# SEC23B, Protein transport protein Sec23B in Bos taurus [Q3SZN2]

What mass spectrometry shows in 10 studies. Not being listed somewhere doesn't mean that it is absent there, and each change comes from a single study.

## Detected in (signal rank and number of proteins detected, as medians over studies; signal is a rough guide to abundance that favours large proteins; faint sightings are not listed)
  submandibular gland [#230 of 3100 (1 study)]
  anterior pituitary [#390 of 3800 (1 study)]
  granulosa cells [#660 of 4100 (1 study)]
  rumen epithelium [#820 of 3000 (1 study)]
  milk somatic cells [#890 of 1500 (1 study)]
  blastocyst [#1200 of 2300 (1 study)]
  myoblasts [#1700 of 4800 (1 study)]
  kidney [#2100 of 5200 (1 study)]
  arcuate nucleus [#2100 of 4300 (1 study)]

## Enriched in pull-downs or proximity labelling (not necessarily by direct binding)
  anti-alpha4s pull-down vs OX8 control antibody pull-down, in immunoprecipitates from bovine testis: 8.6× (n=4)